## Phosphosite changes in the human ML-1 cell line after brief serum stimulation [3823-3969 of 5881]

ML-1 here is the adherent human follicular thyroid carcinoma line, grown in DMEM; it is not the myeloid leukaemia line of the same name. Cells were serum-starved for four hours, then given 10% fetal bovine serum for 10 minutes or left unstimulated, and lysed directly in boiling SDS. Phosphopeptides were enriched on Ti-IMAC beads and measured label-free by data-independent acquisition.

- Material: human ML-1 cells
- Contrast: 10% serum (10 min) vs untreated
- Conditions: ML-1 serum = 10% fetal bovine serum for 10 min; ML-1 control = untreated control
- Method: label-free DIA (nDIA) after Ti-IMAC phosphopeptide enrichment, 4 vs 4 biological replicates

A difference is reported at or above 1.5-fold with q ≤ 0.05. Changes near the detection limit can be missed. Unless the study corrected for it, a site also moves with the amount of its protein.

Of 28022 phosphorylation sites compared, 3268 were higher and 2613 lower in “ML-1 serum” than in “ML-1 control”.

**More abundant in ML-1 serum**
- FYCO1 S342 FYVE and coiled-coil domain-containing protein 1 [Q9BQS8]	2.6-fold, 4/4 agree, q=0.02
- NUMA1 T1811 Nuclear mitotic apparatus protein 1 [Q14980]	2.6-fold, 4/4 agree, q=0.02
- DDX10 S831 Probable ATP-dependent RNA helicase DDX10 [Q13206]	2.6-fold, 4/4 agree, q=0.006
- AJUBA S237 LIM domain-containing protein ajuba [Q96IF1]	2.6-fold, 4/4 agree, q=0.0006
- EIF2B4 T86 Translation initiation factor eIF2B subunit delta [Q9UI10]	2.6-fold, 4/4 agree, q=0.004
- PBRM1 S498 Protein polybromo-1 [Q86U86]	2.6-fold, 4/4 agree, q=0.004
- UTP14A S434 U3 small nucleolar RNA-associated protein 14 homolog A [Q9BVJ6]	2.6-fold, 4/4 agree, q=0.002
- CUL7 S350 Cullin-7 [Q14999]	2.6-fold, 4/4 agree, q=0.0004
- HNRNPA3 S163 Heterogeneous nuclear ribonucleoprotein A3 [P51991]	2.6-fold, 4/4 agree, q=0.03
- KIAA0930 S279 Uncharacterized protein KIAA0930 [Q6ICG6]	2.6-fold, 4/4 agree, q=0.01
- CEP350 S1259 Centrosome-associated protein 350 [Q5VT06]	2.6-fold, 4/4 agree, q=0.009
- PARP14 S1396 Protein mono-ADP-ribosyltransferase PARP14 [Q460N5]	2.6-fold, 4/4 agree, q=0.01
- BLTP1 S4097 Bridge-like lipid transfer protein family member 1 [Q2LD37]	2.6-fold, 4/4 agree, q=0.002
- KAT6A S941 Histone acetyltransferase KAT6A [Q92794]	2.6-fold, 4/4 agree, q=0.002
- AHNAK T4564 Neuroblast differentiation-associated protein AHNAK [Q09666]	2.6-fold, 4/4 agree, q=9e-05
- TGIF2 S153 Homeobox protein TGIF2 [Q9GZN2]	2.6-fold, 4/4 agree, q=0.004
- CACNA1H S1587 Voltage-dependent T-type calcium channel subunit alpha-1H [O95180]	2.6-fold, 4/4 agree, q=0.0007
- FLNC S2146 Filamin-C [Q14315]	2.6-fold, 4/4 agree, q=0.01
- MIER1 S483 Mesoderm induction early response protein 1 [Q8N108]	2.6-fold, 4/4 agree, q=0.003
- WDR72 S1053 WD repeat-containing protein 72 [Q3MJ13]	2.6-fold, 4/4 agree, q=0.002
- GGT7 S72 Glutathione hydrolase 7 [Q9UJ14]	2.6-fold, 4/4 agree, q=0.0007
- ASH1L S1226 Histone-lysine N-methyltransferase ASH1L [Q9NR48]	2.6-fold, 4/4 agree, q=0.007
- RIC1 S1017 Guanine nucleotide exchange factor subunit RIC1 [Q4ADV7]	2.6-fold, 4/4 agree, q=5e-05
- HIRA S675 Protein HIRA [P54198]	2.6-fold, 4/4 agree, q=0.03
- PRKD2 S206 Serine/threonine-protein kinase D2 [Q9BZL6]	2.6-fold, 4/4 agree, q=0.04
- NMT1 S83 Glycylpeptide N-tetradecanoyltransferase 1 [P30419]	2.6-fold, 4/4 agree, q=0.0001
- PPL S887 Periplakin [O60437]	2.6-fold, 4/4 agree, q=0.001
- CNOT1 S318 CCR4-NOT transcription complex subunit 1 [A5YKK6]	2.6-fold, 4/4 agree, q=0.004
- SERBP1 S203 SERPINE1 mRNA-binding protein 1 [Q8NC51]	2.6-fold, 4/4 agree, q=0.005
- ARHGEF11 S245 Rho guanine nucleotide exchange factor 11 [O15085]	2.6-fold, 4/4 agree, q=0.004
- TBC1D9B S442 TBC1 domain family member 9B [Q66K14]	2.6-fold, 4/4 agree, q=0.008
- ZFYVE16 S845 Zinc finger FYVE domain-containing protein 16 [Q7Z3T8]	2.6-fold, 4/4 agree, q=0.0006
- SLC12A4 S51 Solute carrier family 12 member 4 [Q9UP95]	2.6-fold, 4/4 agree, q=0.0007
- SCRIB S493 Protein scribble homolog [Q14160]	2.6-fold, 4/4 agree, q=0.0001
- TBC1D4 S318 TBC1 domain family member 4 [O60343]	2.6-fold, 4/4 agree, q=0.01
- ITPKB S166 Inositol-trisphosphate 3-kinase B [P27987]	2.6-fold, 4/4 agree, q=0.05
- GIGYF1 S28 GRB10-interacting GYF protein 1 [O75420]	2.6-fold, 4/4 agree, q=0.001
- CDKL5 S407 Cyclin-dependent kinase-like 5 [O76039]	2.6-fold, 4/4 agree, q=0.03
- TMX1 S270 Thioredoxin-related transmembrane protein 1 [Q9H3N1]	2.6-fold, 4/4 agree, q=0.0002
- FAM168A Y123 Protein FAM168A [Q92567]	2.6-fold, 4/4 agree, q=0.006
- PHACTR2 S522 Phosphatase and actin regulator 2 [O75167]	2.6-fold, 4/4 agree, q=0.0003
- ANKLE2 S268 Ankyrin repeat and LEM domain-containing protein 2 [Q86XL3]	2.6-fold, 4/4 agree, q=0.0001
- STRA6 S605 Receptor for retinol uptake STRA6 [Q9BX79]	2.6-fold, 4/4 agree, q=9e-05
- WNK1 T2245 Serine/threonine-protein kinase WNK1 [Q9H4A3]	2.6-fold, 4/4 agree, q=0.05
- EIF2AK3 S688 Eukaryotic translation initiation factor 2-alpha kinase 3 [Q9NZJ5]	2.6-fold, 4/4 agree, q=0.02
- ARID5B T645 AT-rich interactive domain-containing protein 5B [Q14865]	2.6-fold, 4/4 agree, q=0.02
- SNX18 S202 Sorting nexin-18 [Q96RF0]	2.6-fold, 4/4 agree, q=0.002
- PITX2 S40 Pituitary homeobox 2 [Q99697]	2.6-fold, 4/4 agree, q=0.05
- FAT1 S4303 Protocadherin Fat 1 [Q14517]	2.6-fold, 4/4 agree, q=0.04
- PHLDB2 S242 Pleckstrin homology-like domain family B member 2 [Q86SQ0]	2.6-fold, 4/4 agree, q=4e-05
- POLA1 S186 DNA polymerase alpha catalytic subunit [P09884]	2.6-fold, 4/4 agree, q=0.0006
- ITPKC S9 Inositol-trisphosphate 3-kinase C [Q96DU7]	2.6-fold, 4/4 agree, q=0.003
- COPRS S61 Coordinator of PRMT5 and differentiation stimulator [Q9NQ92]	2.6-fold, 4/4 agree, q=0.02
- TMEM169 S47 Transmembrane protein 169 [Q96HH4]	2.6-fold, 4/4 agree, q=0.02
- ARHGAP5 S1124 Rho GTPase-activating protein 5 [Q13017]	2.6-fold, 4/4 agree, q=0.0005
- DAPK2 S299 Death-associated protein kinase 2 [Q9UIK4]	2.6-fold, 4/4 agree, q=5e-05
- FARP1 S613 FERM, ARHGEF and pleckstrin domain-containing protein 1 [Q9Y4F1]	2.6-fold, 4/4 agree, q=0.02
- PNN S66 Pinin [Q9H307]	2.5-fold, 4/4 agree, q=8e-05
- NUP133 S72 Nuclear pore complex protein Nup133 [Q8WUM0]	2.5-fold, 4/4 agree, q=0.04
- SLC25A46 S34 Mitochondrial outer membrane protein SLC25A46 [Q96AG3]	2.5-fold, 4/4 agree, q=6e-05
- ARHGAP12 S434 Rho GTPase-activating protein 12 [Q8IWW6]	2.5-fold, 4/4 agree, q=0.05
- TBC1D5 S522 TBC1 domain family member 5 [Q92609]	2.5-fold, 4/4 agree, q=8e-05
- GPAT3 S68 Glycerol-3-phosphate acyltransferase 3 [Q53EU6]	2.5-fold, 4/4 agree, q=0.0001
- PKN2 Y624 Serine/threonine-protein kinase N2 [Q16513]	2.5-fold, 4/4 agree, q=0.006
- KIDINS220 S1163 Kinase D-interacting substrate of 220 kDa [Q9ULH0]	2.5-fold, 4/4 agree, q=0.0002
- KANK2 S540 KN motif and ankyrin repeat domain-containing protein 2 [Q63ZY3]	2.5-fold, 4/4 agree, q=0.0003
- KAZN S346 Kazrin [Q674X7]	2.5-fold, 4/4 agree, q=0.0003
- OFD1 S774 Centriole and centriolar satellite protein OFD1 [O75665]	2.5-fold, 4/4 agree, q=0.01
- CDC42BPA S1629 Serine/threonine-protein kinase MRCK alpha [Q5VT25]	2.5-fold, 4/4 agree, q=0.0001
- TNS3 S762 Tensin-3 [Q68CZ2]	2.5-fold, 4/4 agree, q=0.002
- STAG1 T1108 Cohesin subunit SA-1 [Q8WVM7]	2.5-fold, 4/4 agree, q=0.004
- C15orf39 T55 Uncharacterized protein C15orf39 [Q6ZRI6]	2.5-fold, 4/4 agree, q=0.03
- CEP170 S466 Centrosomal protein of 170 kDa [Q5SW79]	2.5-fold, 4/4 agree, q=0.0003
- EEPD1 S228 Endonuclease/exonuclease/phosphatase family domain-containing protein 1 [Q7L9B9]	2.5-fold, 4/4 agree, q=0.01

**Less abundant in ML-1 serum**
- ADGRL2 S1458 Adhesion G protein-coupled receptor L2 [O95490]	2-fold, 4/4 agree, q=0.02
- GSK3B S25 Glycogen synthase kinase-3 beta [P49841]	2-fold, 4/4 agree, q=0.0007
- HEG1 S1293 Protein HEG homolog 1 [Q9ULI3]	2-fold, 4/4 agree, q=0.05
- SLC12A6 S1064 Solute carrier family 12 member 6 [Q9UHW9]	2-fold, 4/4 agree, q=0.0001
- THRAP3 Y228 Thyroid hormone receptor-associated protein 3 [Q9Y2W1]	2-fold, 4/4 agree, q=0.04
- BCL3 S374 B-cell lymphoma 3 protein [P20749]	2-fold, 4/4 agree, q=0.03
- PTPN13 S908 Tyrosine-protein phosphatase non-receptor type 13 [Q12923]	2-fold, 4/4 agree, q=0.0003
- GIGYF1 S538 GRB10-interacting GYF protein 1 [O75420]	2-fold, 4/4 agree, q=0.01
- TJP2 S913 Tight junction protein 2 [Q9UDY2]	2-fold, 4/4 agree, q=0.01
- SIPA1L1 S255 Signal-induced proliferation-associated 1-like protein 1 [O43166]	2-fold, 4/4 agree, q=0.0002
- BAIAP2L1 Y293 BAR/IMD domain-containing adapter protein 2-like 1 [Q9UHR4]	2-fold, 4/4 agree, q=0.03
- STK32C S18 Serine/threonine-protein kinase 32C [Q86UX6]	2-fold, 4/4 agree, q=0.0009
- SCAND1 S13 SCAN domain-containing protein 1 [P57086]	2-fold, 4/4 agree, q=0.03
- DOCK5 S1766 Dedicator of cytokinesis protein 5 [Q9H7D0]	2-fold, 4/4 agree, q=0.005
- R3HCC1 S236 R3H and coiled-coil domain-containing protein 1 [Q9Y3T6]	2-fold, 4/4 agree, q=0.001
- DTX2 S360 Probable E3 ubiquitin-protein ligase DTX2 [Q86UW9]	2-fold, 4/4 agree, q=0.04
- NDRG2 S338 Protein NDRG2 [Q9UN36]	2-fold, 4/4 agree, q=0.0007
- BCL9 T115 B-cell CLL/lymphoma 9 protein [O00512]	2-fold, 4/4 agree, q=0.04
- TRPM7 S1446 Transient receptor potential cation channel subfamily M member 7 [Q96QT4]	2-fold, 4/4 agree, q=0.03
- KAZN S367 Kazrin [Q674X7]	2-fold, 4/4 agree, q=0.01
- KIRREL1 Y622 Kin of IRRE-like protein 1 [Q96J84]	2-fold, 4/4 agree, q=0.006
- GIPC1 S222 PDZ domain-containing protein GIPC1 [O14908]	2-fold, 4/4 agree, q=0.0006
- CEND1 S86 Cell cycle exit and neuronal differentiation protein 1 [Q8N111]	2-fold, 4/4 agree, q=0.008
- DCBLD2 T717 Discoidin, CUB and LCCL domain-containing protein 2 [Q96PD2]	2-fold, 4/4 agree, q=0.008
- KCTD15 S38 BTB/POZ domain-containing protein KCTD15 [Q96SI1]	2-fold, 4/4 agree, q=0.03
- EIF4G1 S1077 Eukaryotic translation initiation factor 4 gamma 1 [Q04637]	2-fold, 4/4 agree, q=0.0001
- KIRREL1 Y721 Kin of IRRE-like protein 1 [Q96J84]	2-fold, 4/4 agree, q=0.003
- UROD S61 Uroporphyrinogen decarboxylase [P06132]	2-fold, 4/4 agree, q=0.004
- PLEKHA5 S382 Pleckstrin homology domain-containing family A member 5 [Q9HAU0]	2-fold, 4/4 agree, q=0.0007
- DDX5 S480 Probable ATP-dependent RNA helicase DDX5 [P17844]	2-fold, 4/4 agree, q=0.04
- LYSMD2 S5 LysM and putative peptidoglycan-binding domain-containing protein 2 [Q8IV50]	2-fold, 4/4 agree, q=0.01
- SEPTIN9 S203 Septin-9 [Q9UHD8]	2-fold, 4/4 agree, q=0.0003
- RELL1 S244 RELT-like protein 1 [Q8IUW5]	2-fold, 4/4 agree, q=0.0002
- ARHGAP21 Y303 Rho GTPase-activating protein 21 [Q5T5U3]	2-fold, 4/4 agree, q=0.05
- C2CD4C S156 C2 calcium-dependent domain-containing protein 4C [Q8TF44]	2-fold, 4/4 agree, q=0.003
- STK3 S406 Serine/threonine-protein kinase 3 [Q13188]	2-fold, 4/4 agree, q=0.04
- FARP1 S510 FERM, ARHGEF and pleckstrin domain-containing protein 1 [Q9Y4F1]	2-fold, 4/4 agree, q=0.02
- MEF2D S180 Myocyte-specific enhancer factor 2D [Q14814]	2-fold, 4/4 agree, q=2e-05
- PPP1R14C S25 Protein phosphatase 1 regulatory subunit 14C [Q8TAE6]	2-fold, 4/4 agree, q=0.002
- ARHGAP29 S171 Rho GTPase-activating protein 29 [Q52LW3]	2-fold, 4/4 agree, q=0.005
- MAST2 S66 Microtubule-associated serine/threonine-protein kinase 2 [Q6P0Q8]	2-fold, 4/4 agree, q=0.001
- SORBS3 S13 Vinexin [O60504]	2-fold, 4/4 agree, q=0.01
- TAOK2 S656 Serine/threonine-protein kinase TAO2 [Q9UL54]	2-fold, 4/4 agree, q=0.02
- LARP4B S599 La-related protein 4B [Q92615]	2-fold, 4/4 agree, q=0.004
- SEMA4B S818 Semaphorin-4B [Q9NPR2]	1.9-fold, 4/4 agree, q=0.0001
- PIH1D1 S12 PIH1 domain-containing protein 1 [Q9NWS0]	1.9-fold, 4/4 agree, q=0.02
- ITPRID2 T1156 Protein ITPRID2 [P28290]	1.9-fold, 4/4 agree, q=0.001
- CCP110 S400 Centriolar coiled-coil protein of 110 kDa [O43303]	1.9-fold, 4/4 agree, q=0.01
- GIT2 S668 ARF GTPase-activating protein GIT2 [Q14161]	1.9-fold, 4/4 agree, q=0.04
- RPLP0 T163 Large ribosomal subunit protein uL10 [P05388]	1.9-fold, 4/4 agree, q=0.008
- PLEKHG2 S1289 Pleckstrin homology domain-containing family G member 2 [Q9H7P9]	1.9-fold, 4/4 agree, q=0.01
- PPP1R13L T308 RelA-associated inhibitor [Q8WUF5]	1.9-fold, 4/4 agree, q=0.001
- EIF4ENIF1 T769 Eukaryotic translation initiation factor 4E transporter [Q9NRA8]	1.9-fold, 4/4 agree, q=0.008
- PTPN12 S449 Tyrosine-protein phosphatase non-receptor type 12 [Q05209]	1.9-fold, 4/4 agree, q=0.0002
- RUNX1 T14 Runt-related transcription factor 1 [Q01196]	1.9-fold, 4/4 agree, q=0.003
- STK32C S71 Serine/threonine-protein kinase 32C [Q86UX6]	1.9-fold, 4/4 agree, q=0.005
- PRDX5 T97 Peroxiredoxin-5, mitochondrial [P30044]	1.9-fold, 4/4 agree, q=0.03
- SOWAHC S213 Ankyrin repeat domain-containing protein SOWAHC [Q53LP3]	1.9-fold, 4/4 agree, q=9e-05
- RPL12 S101 Large ribosomal subunit protein uL11 [P30050]	1.9-fold, 4/4 agree, q=0.05
- ARHGEF11 T668 Rho guanine nucleotide exchange factor 11 [O15085]	1.9-fold, 4/4 agree, q=0.04
- LRFN4 S626 Leucine-rich repeat and fibronectin type-III domain-containing protein 4 [Q6PJG9]	1.9-fold, 4/4 agree, q=0.02
- PTPN13 S938 Tyrosine-protein phosphatase non-receptor type 13 [Q12923]	1.9-fold, 4/4 agree, q=0.0001
- DLG1 S232 Disks large homolog 1 [Q12959]	1.9-fold, 4/4 agree, q=0.004
- PDLIM5 T208 PDZ and LIM domain protein 5 [Q96HC4]	1.9-fold, 4/4 agree, q=0.0007
- EXOC1 S501 Exocyst complex component 1 [Q9NV70]	1.9-fold, 4/4 agree, q=0.009
- ANKRD26 S288 Ankyrin repeat domain-containing protein 26 [Q9UPS8]	1.9-fold, 4/4 agree, q=0.03
- GRIPAP1 S666 GRIP1-associated protein 1 [Q4V328]	1.9-fold, 4/4 agree, q=0.0001
- MAST2 S1240 Microtubule-associated serine/threonine-protein kinase 2 [Q6P0Q8]	1.9-fold, 4/4 agree, q=0.004
- HSPA9 Y196 Stress-70 protein, mitochondrial [P38646]	1.9-fold, 4/4 agree, q=0.009
- TNS2 T889 Tensin-2 [Q63HR2]	1.9-fold, 4/4 agree, q=0.02
- DOCK4 S1808 Dedicator of cytokinesis protein 4 [Q8N1I0]	1.9-fold, 4/4 agree, q=0.01
- ARHGAP4 S906 Rho GTPase-activating protein 4 [P98171]	1.9-fold, 4/4 agree, q=0.05
- USP31 S1060 Ubiquitin carboxyl-terminal hydrolase 31 [Q70CQ4]	1.9-fold, 4/4 agree, q=0.01